## Cen (Centrocortin, isoform A), Drosophila melanogaster

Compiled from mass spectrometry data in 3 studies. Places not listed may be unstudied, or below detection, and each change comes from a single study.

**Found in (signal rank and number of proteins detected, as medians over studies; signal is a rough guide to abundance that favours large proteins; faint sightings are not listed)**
prepupa | rank 4500 of 6900 (1 study)

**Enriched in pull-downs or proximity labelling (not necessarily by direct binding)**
NTAP-Ph pull-down vs mock pull-down [anti-protein A pull-downs from cryo-milled Drosophila melanogaster embryos]: quantified only in NTAP-Ph (n=3)

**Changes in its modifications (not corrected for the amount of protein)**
K745 SUMOylation (diGly remnant on lysine) (Q9VIK6): 6xHis-SUMO-TR pull-down vs wild-type control pull-down [ovaries of adult Drosophila melanogaster, Ni-affinity purified and K-GG enriched]: 3.7x higher (n=3)